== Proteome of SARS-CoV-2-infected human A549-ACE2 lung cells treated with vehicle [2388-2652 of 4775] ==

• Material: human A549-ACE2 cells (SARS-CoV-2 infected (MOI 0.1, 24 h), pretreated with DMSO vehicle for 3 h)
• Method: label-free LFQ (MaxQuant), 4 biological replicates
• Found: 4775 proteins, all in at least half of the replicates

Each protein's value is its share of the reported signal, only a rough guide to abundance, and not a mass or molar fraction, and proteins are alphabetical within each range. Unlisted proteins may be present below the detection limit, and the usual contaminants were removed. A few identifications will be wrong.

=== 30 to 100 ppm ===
{"gene": "CERS2", "name": "Ceramide synthase 2"}
{"gene": "ERC1", "name": "ELKS/Rab6-interacting/CAST family member 1"}
{"gene": "IFIT5", "name": "Interferon-induced protein with tetratricopeptide repeats 5"}
{"gene": "NDRG3", "name": "Protein NDRG3"}
{"gene": "NEK9", "name": "Serine/threonine-protein kinase Nek9"}
{"gene": "TIMM21", "name": "Mitochondrial import inner membrane translocase subunit Tim21"}

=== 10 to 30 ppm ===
{"gene": "AACS", "name": "Acetoacetyl-CoA synthetase"}
{"gene": "AASDHPPT", "name": "L-aminoadipate-semialdehyde dehydrogenase-phosphopantetheinyl transferase"}
{"gene": "ABR", "name": "Active breakpoint cluster region-related protein"}
{"gene": "ABRAXAS2", "name": "BRISC complex subunit Abraxas 2"}
{"gene": "ADISSP", "name": "Adipose-secreted signaling protein"}
{"gene": "AFG2A", "name": "ATPase family gene 2 protein homolog A"}
{"gene": "AIDA", "name": "Axin interactor, dorsalization-associated protein"}
{"gene": "AKAP8", "name": "A-kinase anchor protein 8"}
{"gene": "ALDH4A1", "name": "Delta-1-pyrroline-5-carboxylate dehydrogenase, mitochondrial"}
{"gene": "ANKFY1", "name": "Rabankyrin-5"}
{"gene": "AP3S1", "name": "AP-3 complex subunit sigma-1"}
{"gene": "APPL1", "name": "DCC-interacting protein 13-alpha"}
{"gene": "ARFGEF2", "name": "Brefeldin A-inhibited guanine nucleotide-exchange protein 2"}
{"gene": "ARFIP1", "name": "Arfaptin-1"}
{"gene": "ARGLU1", "name": "Arginine and glutamate-rich protein 1"}
{"gene": "ARHGAP12", "name": "Rho GTPase-activating protein 12"}
{"gene": "ARHGAP17", "name": "Rho GTPase-activating protein 17"}
{"gene": "ARID1A", "name": "AT-rich interactive domain-containing protein 1A"}
{"gene": "ARL6IP1", "name": "ADP-ribosylation factor-like protein 6-interacting protein 1"}
{"gene": "ARPIN", "name": "Arpin"}
{"gene": "ATAD1", "name": "Outer mitochondrial transmembrane helix translocase"}
{"gene": "ATE1", "name": "Arginyl-tRNA--protein transferase 1"}
{"gene": "ATG7", "name": "Ubiquitin-like modifier-activating enzyme ATG7"}
{"gene": "ATL2", "name": "Atlastin-2"}
{"gene": "ATP6AP2", "name": "Renin receptor"}
{"gene": "ATRIP", "name": "ATR-interacting protein"}
{"gene": "B4GALT1", "name": "Beta-1,4-galactosyltransferase 1"}
{"gene": "BCAT2", "name": "Branched-chain-amino-acid aminotransferase, mitochondrial"}
{"gene": "BICC1", "name": "Protein bicaudal C homolog 1"}
{"gene": "C11orf54", "name": "Ester hydrolase C11orf54"}
{"gene": "C8orf82", "name": "UPF0598 protein C8orf82"}
{"gene": "CAP2", "name": "Adenylyl cyclase-associated protein 2"}
{"gene": "CARM1", "name": "Histone-arginine methyltransferase CARM1"}
{"gene": "CC2D1A", "name": "Coiled-coil and C2 domain-containing protein 1A"}
{"gene": "CCDC93", "name": "Coiled-coil domain-containing protein 93"}
{"gene": "CCNT1", "name": "Cyclin-T1"}
{"gene": "CD276", "name": "CD276 antigen"}
{"gene": "CD38", "name": "ADP-ribosyl cyclase/cyclic ADP-ribose hydrolase 1"}
{"gene": "CD81", "name": "CD81 antigen"}
{"gene": "CDK5RAP3", "name": "CDK5 regulatory subunit-associated protein 3"}
{"gene": "CENPB", "name": "Major centromere autoantigen B"}
{"gene": "CENPV", "name": "Centromere protein V"}
{"gene": "CEP170", "name": "Centrosomal protein of 170 kDa"}
{"gene": "CGGBP1", "name": "CGG triplet repeat-binding protein 1"}
{"gene": "CHMP1A", "name": "Charged multivesicular body protein 1a"}
{"gene": "CHMP1B", "name": "Charged multivesicular body protein 1b"}
{"gene": "CHMP3", "name": "Charged multivesicular body protein 3"}
{"gene": "CISD2", "name": "CDGSH iron-sulfur domain-containing protein 2"}
{"gene": "CKS1B", "name": "Cyclin-dependent kinases regulatory subunit 1"}
{"gene": "CLEC16A", "name": "Protein CLEC16A"}
{"gene": "CLGN", "name": "Calmegin"}
{"gene": "CMSS1", "name": "Protein CMSS1"}
{"gene": "CNOT3", "name": "CCR4-NOT transcription complex subunit 3"}
{"gene": "CNOT9", "name": "CCR4-NOT transcription complex subunit 9"}
{"gene": "COMMD3", "name": "COMM domain-containing protein 3"}
{"gene": "COMMD4", "name": "COMM domain-containing protein 4"}
{"gene": "COMMD9", "name": "COMM domain-containing protein 9"}
{"gene": "COPS7A", "name": "COP9 signalosome complex subunit 7a"}
{"gene": "CPSF3", "name": "Cleavage and polyadenylation specificity factor subunit 3"}
{"gene": "CRNKL1", "name": "Crooked neck-like protein 1"}
{"gene": "CSTF1", "name": "Cleavage stimulation factor subunit 1"}
{"gene": "CSTF3", "name": "Cleavage stimulation factor subunit 3"}
{"gene": "CTNNBL1", "name": "Beta-catenin-like protein 1"}
{"gene": "CTSC", "name": "Dipeptidyl peptidase 1"}
{"gene": "DCTD", "name": "Deoxycytidylate deaminase"}
{"gene": "DCTN4", "name": "Dynactin subunit 4"}
{"gene": "DDB2", "name": "DNA damage-binding protein 2"}
{"gene": "DERA", "name": "Deoxyribose-phosphate aldolase"}
{"gene": "DNAJC1", "name": "DnaJ homolog subfamily C member 1"}
{"gene": "DNAJC11", "name": "DnaJ homolog subfamily C member 11"}
{"gene": "DOCK5", "name": "Dedicator of cytokinesis protein 5"}
{"gene": "DUSP23", "name": "Dual specificity protein phosphatase 23"}
{"gene": "EIF2B1", "name": "Translation initiation factor eIF2B subunit alpha"}
{"gene": "EMC7", "name": "Endoplasmic reticulum membrane protein complex subunit 7"}
{"gene": "EMG1", "name": "Ribosomal RNA small subunit methyltransferase NEP1"}
{"gene": "ENY2", "name": "Transcription and mRNA export factor ENY2"}
{"gene": "EPDR1", "name": "Mammalian ependymin-related protein 1"}
{"gene": "EPS8", "name": "Epidermal growth factor receptor kinase substrate 8"}
{"gene": "EXOSC2", "name": "Exosome complex component RRP4"}
{"gene": "EXOSC4", "name": "Exosome complex component RRP41"}
{"gene": "FAM83H", "name": "Protein FAM83H"}
{"gene": "FAR1", "name": "Fatty acyl-CoA reductase 1"}
{"gene": "FBLL1", "name": "RNA 2'-O-methyltransferase FBLL1"}
{"gene": "FKBP8", "name": "Peptidyl-prolyl cis-trans isomerase FKBP8"}
{"gene": "FLYWCH2", "name": "FLYWCH family member 2"}
{"gene": "FN3KRP", "name": "Ketosamine-3-kinase"}
{"gene": "FTL", "name": "Ferritin light chain"}
{"gene": "FTO", "name": "Alpha-ketoglutarate-dependent dioxygenase FTO"}
{"gene": "GFPT2", "name": "Glutamine--fructose-6-phosphate aminotransferase [isomerizing] 2"}
{"gene": "GHITM", "name": "Growth hormone-inducible transmembrane protein"}
{"gene": "GNA11", "name": "Guanine nucleotide-binding protein subunit alpha-11"}
{"gene": "GNA13", "name": "Guanine nucleotide-binding protein subunit alpha-13"}
{"gene": "GNL2", "name": "Nucleolar GTP-binding protein 2"}
{"gene": "GNL3L", "name": "Guanine nucleotide-binding protein-like 3-like protein"}
{"gene": "GOLPH3", "name": "Golgi phosphoprotein 3"}
{"gene": "GPATCH4", "name": "G patch domain-containing protein 4"}
{"gene": "GPX8", "name": "Probable glutathione peroxidase 8"}
{"gene": "GRN", "name": "Progranulin"}
{"gene": "GSK3B", "name": "Glycogen synthase kinase-3 beta"}
{"gene": "GTF2F1", "name": "General transcription factor IIF subunit 1"}
{"gene": "GTPBP10", "name": "GTP-binding protein 10"}
{"gene": "HDAC1", "name": "Histone deacetylase 1"}
{"gene": "HGH1", "name": "Protein HGH1 homolog"}
{"gene": "HIP1", "name": "Huntingtin-interacting protein 1"}
{"gene": "IRF2BP1", "name": "Interferon regulatory factor 2-binding protein 1"}
{"gene": "ISYNA1", "name": "Inositol-3-phosphate synthase 1"}
{"gene": "KIF13B", "name": "Kinesin-like protein KIF13B"}
{"gene": "KIFBP", "name": "KIF-binding protein"}
{"gene": "LAMTOR5", "name": "Ragulator complex protein LAMTOR5"}
{"gene": "LARP7", "name": "La-related protein 7"}
{"gene": "LARS2", "name": "Leucine--tRNA ligase, mitochondrial"}
{"gene": "LDLR", "name": "Low-density lipoprotein receptor"}
{"gene": "LPCAT1", "name": "Lysophosphatidylcholine acyltransferase 1"}
{"gene": "LRRC40", "name": "Leucine-rich repeat-containing protein 40"}
{"gene": "LSG1", "name": "Large subunit GTPase 1 homolog"}
{"gene": "MAIP1", "name": "m-AAA protease-interacting protein 1, mitochondrial"}
{"gene": "MAP2K4", "name": "Dual specificity mitogen-activated protein kinase kinase 4"}
{"gene": "MEMO1", "name": "Protein MEMO1"}
{"gene": "MEPCE", "name": "7SK snRNA methylphosphate capping enzyme"}
{"gene": "METTL13", "name": "eEF1A lysine and N-terminal methyltransferase"}
{"gene": "METTL3", "name": "N(6)-adenosine-methyltransferase catalytic subunit METTL3"}
{"gene": "MLF2", "name": "Myeloid leukemia factor 2"}
{"gene": "MLH1", "name": "DNA mismatch repair protein Mlh1"}
{"gene": "MRPL17", "name": "Large ribosomal subunit protein bL17m"}
{"gene": "MRPL18", "name": "Large ribosomal subunit protein uL18m"}
{"gene": "MRPL24", "name": "Large ribosomal subunit protein uL24m"}
{"gene": "MRPL47", "name": "Large ribosomal subunit protein uL29m"}
{"gene": "MRPL54", "name": "Large ribosomal subunit protein mL54"}
{"gene": "MRPS5", "name": "Small ribosomal subunit protein uS5m"}
{"gene": "MTPAP", "name": "Poly(A) RNA polymerase, mitochondrial"}
{"gene": "MXRA7", "name": "Matrix-remodeling-associated protein 7"}
{"gene": "MYADM", "name": "Myeloid-associated differentiation marker"}
{"gene": "MYO15B", "name": "Unconventional myosin-XVB"}
{"gene": "NDUFA13", "name": "NADH dehydrogenase [ubiquinone] 1 alpha subcomplex subunit 13"}
{"gene": "NDUFAF7", "name": "Protein arginine methyltransferase NDUFAF7, mitochondrial"}
{"gene": "NDUFB3", "name": "NADH dehydrogenase [ubiquinone] 1 beta subcomplex subunit 3"}
{"gene": "NDUFB7", "name": "NADH dehydrogenase [ubiquinone] 1 beta subcomplex subunit 7"}
{"gene": "NDUFC2", "name": "NADH dehydrogenase [ubiquinone] 1 subunit C2"}
{"gene": "NDUFS7", "name": "NADH dehydrogenase [ubiquinone] iron-sulfur protein 7, mitochondrial"}
{"gene": "NDUFS8", "name": "NADH dehydrogenase [ubiquinone] iron-sulfur protein 8, mitochondrial"}
{"gene": "NEDD4", "name": "E3 ubiquitin-protein ligase NEDD4"}
{"gene": "NELFE", "name": "Negative elongation factor E"}
{"gene": "NFIC", "name": "Nuclear factor 1 C-type"}
{"gene": "NFKB1", "name": "Nuclear factor NF-kappa-B p105 subunit"}
{"gene": "NIF3L1", "name": "NIF3-like protein 1"}
{"gene": "NLE1", "name": "Notchless protein homolog 1"}
{"gene": "NMI", "name": "N-myc-interactor"}
{"gene": "NOL9", "name": "Polynucleotide 5'-hydroxyl-kinase NOL9"}
{"gene": "NUP160", "name": "Nuclear pore complex protein Nup160"}
{"gene": "NUP54", "name": "Nucleoporin p54"}
{"gene": "NXF1", "name": "Nuclear RNA export factor 1"}
{"gene": "OSGEP", "name": "tRNA N6-adenosine threonylcarbamoyltransferase"}
{"gene": "OSTF1", "name": "Osteoclast-stimulating factor 1"}
{"gene": "OVCA2", "name": "Esterase OVCA2"}
{"gene": "PARD3", "name": "Partitioning defective 3 homolog"}
{"gene": "PBXIP1", "name": "Pre-B-cell leukemia transcription factor-interacting protein 1"}
{"gene": "PCLAF", "name": "PCNA-associated factor"}
{"gene": "PDE12", "name": "2',5'-phosphodiesterase 12"}
{"gene": "PDLIM7", "name": "PDZ and LIM domain protein 7"}
{"gene": "PEG10", "name": "Retrotransposon-derived protein PEG10"}
{"gene": "PELO", "name": "Protein pelota homolog"}
{"gene": "PEX19", "name": "Peroxisomal biogenesis factor 19"}
{"gene": "PFKL", "name": "ATP-dependent 6-phosphofructokinase, liver type"}
{"gene": "PIGS", "name": "GPI-anchor transamidase component PIGS"}
{"gene": "PIK3C2A", "name": "Phosphatidylinositol 4-phosphate 3-kinase C2 domain-containing subunit alpha"}
{"gene": "PKN1", "name": "Serine/threonine-protein kinase N1"}
{"gene": "POLD2", "name": "DNA polymerase delta subunit 2"}
{"gene": "POLR1A", "name": "DNA-directed RNA polymerase I subunit RPA1"}
{"gene": "POLR1E", "name": "DNA-directed RNA polymerase I subunit RPA49"}
{"gene": "POMP", "name": "Proteasome maturation protein"}
{"gene": "PPCS", "name": "Phosphopantothenate--cysteine ligase"}
{"gene": "PPIH", "name": "Peptidyl-prolyl cis-trans isomerase H"}
{"gene": "PPP1R8", "name": "Nuclear inhibitor of protein phosphatase 1"}
{"gene": "PPP1R9B", "name": "Neurabin-2"}
{"gene": "PRNP", "name": "Major prion protein"}
{"gene": "PRPSAP2", "name": "Phosphoribosyl pyrophosphate synthase-associated protein 2"}
{"gene": "PSMG1", "name": "Proteasome assembly chaperone 1"}
{"gene": "PTER", "name": "N-acetyltaurine hydrolase"}
{"gene": "PTGS2", "name": "Prostaglandin G/H synthase 2"}
{"gene": "PURB", "name": "Transcriptional regulator protein Pur-beta"}
{"gene": "QSOX2", "name": "Sulfhydryl oxidase 2"}
{"gene": "RAB13", "name": "Ras-related protein Rab-13"}
{"gene": "RABEP2", "name": "Rab GTPase-binding effector protein 2"}
{"gene": "RBM17", "name": "Splicing factor 45"}
{"gene": "RBM26", "name": "RNA-binding protein 26"}
{"gene": "RBX1", "name": "E3 ubiquitin-protein ligase RBX1"}
{"gene": "RCC1L", "name": "RCC1-like G exchanging factor-like protein"}
{"gene": "RFC1", "name": "Replication factor C subunit 1"}
{"gene": "RIF1", "name": "Telomere-associated protein RIF1"}
{"gene": "RNF13", "name": "E3 ubiquitin-protein ligase RNF13"}
{"gene": "RNF14", "name": "E3 ubiquitin-protein ligase RNF14"}
{"gene": "RNMT", "name": "mRNA cap guanine-N(7) methyltransferase"}
{"gene": "RNPS1", "name": "RNA-binding protein with serine-rich domain 1"}
{"gene": "RRP15", "name": "RRP15-like protein"}
{"gene": "RRP7A", "name": "Ribosomal RNA-processing protein 7 homolog A"}
{"gene": "SAFB2", "name": "Scaffold attachment factor B2"}
{"gene": "SCCPDH", "name": "Saccharopine dehydrogenase-like oxidoreductase"}
{"gene": "SCO2", "name": "Protein SCO2 homolog, mitochondrial"}
{"gene": "SDF2L1", "name": "Stromal cell-derived factor 2-like protein 1"}
{"gene": "SEC62", "name": "Translocation protein SEC62"}
{"gene": "SEPHS1", "name": "Selenide, water dikinase 1"}
{"gene": "SETD7", "name": "Histone-lysine N-methyltransferase SETD7"}
{"gene": "SF3B5", "name": "Splicing factor 3B subunit 5"}
{"gene": "SH3GLB1", "name": "Endophilin-B1"}
{"gene": "SH3GLB2", "name": "Endophilin-B2"}
{"gene": "SH3PXD2B", "name": "SH3 and PX domain-containing protein 2B"}
{"gene": "SIN3A", "name": "Paired amphipathic helix protein Sin3a"}
{"gene": "SLC25A12", "name": "Electrogenic aspartate/glutamate antiporter SLC25A12, mitochondrial"}
{"gene": "SLC25A4", "name": "ADP/ATP translocase 1"}
{"gene": "SLC35A4", "name": "SLC35A4 upstream open reading frame protein"}
{"gene": "SLC35B2", "name": "Adenosine 3'-phospho 5'-phosphosulfate transporter 1"}
{"gene": "SLC35F6", "name": "Solute carrier family 35 member F6"}
{"gene": "SLC7A11", "name": "Cystine/glutamate transporter"}
{"gene": "SNRPD1", "name": "Small nuclear ribonucleoprotein Sm D1"}
{"gene": "SNX27", "name": "Sorting nexin-27"}
{"gene": "SPAG5", "name": "Sperm-associated antigen 5"}
{"gene": "SPTLC1", "name": "Serine palmitoyltransferase 1"}
{"gene": "STAM2", "name": "Signal transducing adapter molecule 2"}
{"gene": "STXBP1", "name": "Syntaxin-binding protein 1"}
{"gene": "STXBP3", "name": "Syntaxin-binding protein 3"}
{"gene": "SUGP2", "name": "SURP and G-patch domain-containing protein 2"}
{"gene": "SUN1", "name": "SUN domain-containing protein 1"}
{"gene": "SVIL", "name": "Supervillin"}
{"gene": "TBC1D5", "name": "TBC1 domain family member 5"}
{"gene": "TBL3", "name": "Transducin beta-like protein 3"}
{"gene": "TEX10", "name": "Testis-expressed protein 10"}
{"gene": "TFPI2", "name": "Tissue factor pathway inhibitor 2"}
{"gene": "THOC3", "name": "THO complex subunit 3"}
{"gene": "TIMM8B", "name": "Mitochondrial import inner membrane translocase subunit Tim8 B"}
{"gene": "TM9SF4", "name": "Transmembrane 9 superfamily member 4"}
{"gene": "TMED7/TICAM2", "name": "Transmembrane emp24 domain-containing protein 7"}
{"gene": "TMEM165", "name": "Putative divalent cation/proton antiporter TMEM165"}
{"gene": "TMEM205", "name": "Transmembrane protein 205"}
{"gene": "TMEM33", "name": "Transmembrane protein 33"}
{"gene": "TOMM7", "name": "Mitochondrial import receptor subunit TOM7 homolog"}
{"gene": "TRIOBP", "name": "TRIO and F-actin-binding protein"}
{"gene": "TRUB1", "name": "Pseudouridylate synthase TRUB1"}
{"gene": "TSC22D1", "name": "TSC22 domain family protein 1"}
{"gene": "TTC19", "name": "Tetratricopeptide repeat protein 19, mitochondrial"}
{"gene": "TUBGCP3", "name": "Gamma-tubulin complex component 3"}
{"gene": "UACA", "name": "Uveal autoantigen with coiled-coil domains and ankyrin repeats"}
{"gene": "UBASH3B", "name": "Ubiquitin-associated and SH3 domain-containing protein B"}
{"gene": "UBE2E2/UBE2E3", "name": "Ubiquitin-conjugating enzyme E2 E2"}
{"gene": "UBE2R2", "name": "Ubiquitin-conjugating enzyme E2 R2"}
{"gene": "UBFD1", "name": "Ubiquitin domain-containing protein UBFD1"}
{"gene": "UCHL3", "name": "Ubiquitin carboxyl-terminal hydrolase isozyme L3"}
{"gene": "USP47", "name": "Ubiquitin carboxyl-terminal hydrolase 47"}
{"gene": "USP8", "name": "Ubiquitin carboxyl-terminal hydrolase 8"}
{"gene": "VCPIP1", "name": "Deubiquitinating protein VCPIP1"}
{"gene": "VTI1B", "name": "Vesicle transport through interaction with t-SNAREs homolog 1B"}
{"gene": "WASF2", "name": "Actin-binding protein WASF2"}
{"gene": "WASHC3", "name": "WASH complex subunit 3"}
{"gene": "WASHC4", "name": "WASH complex subunit 4"}
{"gene": "WDR74", "name": "WD repeat-containing protein 74"}
{"gene": "XRCC4", "name": "DNA repair protein XRCC4"}
{"gene": "ZFP91", "name": "E3 ubiquitin-protein ligase ZFP91"}
{"gene": "ZFYVE16", "name": "Zinc finger FYVE domain-containing protein 16"}
{"gene": "ZNF598", "name": "E3 ubiquitin-protein ligase ZNF598"}
{"gene": "ZW10", "name": "Centromere/kinetochore protein zw10 homolog"}